# Saccharomyces cerevisiae AMD2, Probable amidase [P22580]

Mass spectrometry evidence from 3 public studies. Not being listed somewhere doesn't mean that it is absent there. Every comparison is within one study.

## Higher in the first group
• Saccharomyces cerevisiae chemostat cultures at dilution rate 0.2 per hour; nitrogen limitation (C/N 30) vs carbon limitation: 5x (n=2)
• Saccharomyces cerevisiae chemostat cultures at dilution rate 0.2 per hour; nitrogen limitation (C/N 50) vs carbon limitation: 7.7x (n=2)
• Saccharomyces cerevisiae chemostat cultures at dilution rate 0.2 per hour; nitrogen limitation (C/N 115) vs carbon limitation: 10x (n=2)

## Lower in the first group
• Saccharomyces cerevisiae BY4741 yeast cells; spe1 deletion vs wild type, both under 6 h nitrogen starvation: 1.9x (n=4)
• whole cells of Saccharomyces cerevisiae strain BY4741; oleate vs glucose as carbon source: quantified only in glucose (n=4)